## Bos taurus AP1M1 (AP-1 complex subunit mu-1)

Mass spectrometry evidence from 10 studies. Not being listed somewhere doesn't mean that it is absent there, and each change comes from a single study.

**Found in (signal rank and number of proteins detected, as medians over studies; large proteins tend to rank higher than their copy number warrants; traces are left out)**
• kidney [rank 660 of 5200 (1 study)]
• granulosa cells [rank 680 of 4100 (1 study)]
• myoblasts [rank 820 of 4800 (1 study)]
• MDBK cells [rank 820 of 3100 (1 study)]
• MDBK cells (Bos taurus with Caprine alphaherpesvirus 1) [rank 870 of 3100 (1 study)]
• arcuate nucleus [rank 1000 of 4300 (1 study)]
• testis [rank 1500 of 4400 (1 study)]
• milk somatic cells [rank 960 of 1500 (1 study)]
• anterior pituitary [rank 1600 of 3800 (1 study)]
• submandibular gland [rank 1500 of 3100 (1 study)]
• peripheral blood lymphocytes [rank 1200 of 1900 (1 study)]